# PA1442, Flagellar protein FliL in Pseudomonas aeruginosa [Q9I3Q5]

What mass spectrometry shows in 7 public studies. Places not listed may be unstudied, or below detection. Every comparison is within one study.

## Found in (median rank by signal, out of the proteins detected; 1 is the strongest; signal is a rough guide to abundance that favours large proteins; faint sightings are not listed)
- cultured cells (Pseudomonas aeruginosa with Pseudomonas phage phiKZ): #1600 of 3000 (2 studies, 1100 to 2000)
- cultured cells (Pseudomonas aeruginosa with Pseudomonas phage WCHPA-P1): #1800 of 3400 (1 study)
- cultured cells: #1900 of 3800 (5 studies, 1600 to 2000)

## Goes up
- carbenicillin (4 h) vs untreated 4 h control, in Pseudomonas aeruginosa clinical isolate LESB58 grown in cation-adjusted Mueller-Hinton broth: 1.7× (n=4)

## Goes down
- 10 µM D3 vs DMSO, in Pseudomonas aeruginosa PAO1 cells: 1.7× (n=4)